Bos taurus SUMO1 (Small ubiquitin-related modifier 1)

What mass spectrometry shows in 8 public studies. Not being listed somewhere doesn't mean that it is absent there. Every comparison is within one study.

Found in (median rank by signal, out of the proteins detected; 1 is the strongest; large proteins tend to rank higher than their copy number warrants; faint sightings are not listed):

  testis [rank 720 of 4400 (1 study)]
  endometrial epithelial cells [rank 550 of 1700 (1 study)]
  submandibular gland [rank 1100 of 3100 (1 study)]
  blastocyst [rank 1600 of 2300 (1 study)]
  rumen epithelium [rank 2000 of 3000 (1 study)]
  anterior pituitary [rank 2300 of 3800 (1 study)]
  kidney [rank 2900 of 5200 (1 study)]
  granulosa cells [rank 2700 of 4100 (1 study)]